Fam98b-ps1, Family with sequence similarity 98, member B, pseudogene 1 in Rattus norvegicus

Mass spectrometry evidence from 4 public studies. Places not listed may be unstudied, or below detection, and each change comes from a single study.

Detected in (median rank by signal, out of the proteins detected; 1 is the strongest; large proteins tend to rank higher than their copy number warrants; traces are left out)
• lung; rank 1400 of 5100 (1 study)
• PC12 cells; rank 1300 of 3900 (1 study)
• skeletal muscle; rank 1200 of 3400 (1 study)
• kidney; rank 1600 of 5100 (1 study)
• trigeminal ganglion; rank 2500 of 4800 (1 study)
• atrial cardiomyocytes; rank 2500 of 4400 (1 study)

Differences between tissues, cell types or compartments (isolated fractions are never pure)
• testis vs kidney, in Rattus norvegicus: 1.5× higher (n=4)